## Transcriptional regulator, LysR family (PP_2436), Pseudomonas putida

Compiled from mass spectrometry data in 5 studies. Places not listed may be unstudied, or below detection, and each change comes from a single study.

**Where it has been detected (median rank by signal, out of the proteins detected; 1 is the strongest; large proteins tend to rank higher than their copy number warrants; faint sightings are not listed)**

- cultured cells: no. 1300 of 2100 (3 studies, 1200 to 2200)

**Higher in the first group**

- engineered Pseudomonas putida KT2440 strain 2162 cells; gacA deletion vs parent strain: 2.1× (n=4)

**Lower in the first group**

- Pseudomonas putida KT2440 engineered strain 2595; 24 h vs 8 h in deepwell plates: 3× (n=3)
- Pseudomonas putida KT2440 engineered strain 2595; 48 h vs 8 h in deepwell plates: 2.7× (n=3)
- Pseudomonas putida KT2440 CRISPRi strains engineered for isoprenol production; CRISPRi PP_0368+PP_0751+PP_4189 vs control strain: 2.9× (n=3)
- Pseudomonas putida KT2440 CRISPRi strains engineered for isoprenol production; CRISPRi PP_0812+PP_0815+PP_4189 vs control strain: 3.3× (n=3)